## Ctns (Cystinosin), Drosophila melanogaster

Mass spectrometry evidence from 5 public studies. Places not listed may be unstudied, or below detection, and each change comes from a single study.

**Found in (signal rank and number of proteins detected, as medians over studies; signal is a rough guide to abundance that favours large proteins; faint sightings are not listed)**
- midgut; #900 of 1400 (1 study)
- S2R+ cells; #2900 of 4200 (1 study)

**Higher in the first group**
- POLγ exonuclease-deficient mtDNA mutator vs tamas wild-type control [whole third instar Drosophila melanogaster larvae]: 2.4x (n=4)
- Lsp2 knockdown vs control [Drosophila melanogaster prepupae]: 1.5x (n=6)

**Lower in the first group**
- P. entomophila infection (6 h) vs uninfected [dissected guts of adult male Drosophila melanogaster]: 1.6x (n=5)
- P. entomophila infection (16 h) vs uninfected [dissected guts of adult male Drosophila melanogaster]: 3.7x (n=5)
- P. entomophila infection (16 h) vs uninfected [dissected guts of adult female Drosophila melanogaster]: 5x (n=5)
- Fl(2)d knockdown vs lacZ control knockdown [Drosophila S2R+ cells]: 1.6x (n=4)